HTATSF1 (HIV-1 Tat specific factor 1), Equus caballus [F6Z4L0]

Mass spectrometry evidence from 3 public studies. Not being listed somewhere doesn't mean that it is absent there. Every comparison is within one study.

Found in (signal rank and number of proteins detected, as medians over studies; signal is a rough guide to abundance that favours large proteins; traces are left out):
* superficial digital flexor tendon [rank 2100 of 4600 (1 study)]
* left atrium [rank 2000 of 3100 (1 study)]
* right atrium [rank 2100 of 3000 (1 study)]
* common digital extensor tendon [rank 2600 of 3800 (1 study)]
* deep digital flexor tendon [rank 2600 of 3900 (1 study)]
* right ventricle [rank 3100 of 4600 (1 study)]